Title: Caenorhabditis elegans ZK1320.3, Uncharacterized protein ZK1320.3

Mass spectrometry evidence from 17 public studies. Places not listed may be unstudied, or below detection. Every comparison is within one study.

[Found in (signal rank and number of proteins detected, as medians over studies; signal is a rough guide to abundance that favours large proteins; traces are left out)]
L4 larva	rank 1200 of 6000 (1 study)
intestine	rank 960 of 2100 (1 study)
whole organism	rank 1600 of 4500 (3 studies, 1200 to 2400)
whole body	rank 1800 of 5100 (7 studies, 860 to 2500)
larva	rank 1900 of 3300 (1 study)
young adult	rank 2400 of 4900 (1 study)
whole animal	rank 2600 of 5000 (3 studies, 2500 to 2900)

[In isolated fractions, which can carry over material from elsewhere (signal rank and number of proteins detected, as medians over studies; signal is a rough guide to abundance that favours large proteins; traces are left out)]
L4 larva, mitochondria	rank 1600 of 5900 (1 study)

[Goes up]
adult day 10 vs adult day 1, in single whole adult Caenorhabditis elegans worms: 2.7× (n=10)
adult day 5 vs adult day 1, in single whole adult Caenorhabditis elegans worms: 2.2× (n=11)
day 5 vs day 1 of adulthood, wild type, in whole adult C. elegans worms: 2.5× (n=4)

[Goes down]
daf-2(e1370) vs wild type, both at day 15 of adulthood, in whole adult C. elegans worms: 1.8× (n=4)

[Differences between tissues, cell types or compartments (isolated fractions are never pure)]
gonad vs intestine, single-worm tissue, in Caenorhabditis elegans: 12× lower (n=6)
gonad vs intestine, tissue pooled from five worms, in Caenorhabditis elegans: 11× lower (n=4)
gonad vs intestine, in Caenorhabditis elegans: 14× lower (n=3)